TTC7A, Tetratricopeptide repeat domain 7A in Canis lupus

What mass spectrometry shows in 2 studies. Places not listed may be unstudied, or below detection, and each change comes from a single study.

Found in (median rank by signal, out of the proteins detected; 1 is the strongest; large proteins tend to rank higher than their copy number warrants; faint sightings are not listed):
cerebrospinal fluid: no. 200 of 1000 (1 study)
endothelial colony-forming cells: no. 4200 of 7200 (1 study)

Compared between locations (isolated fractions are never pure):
pooled cerebrospinal fluid from dogs; SEC fraction 3 (EV-enriched) vs intact CSF: 14-fold lower (n=3)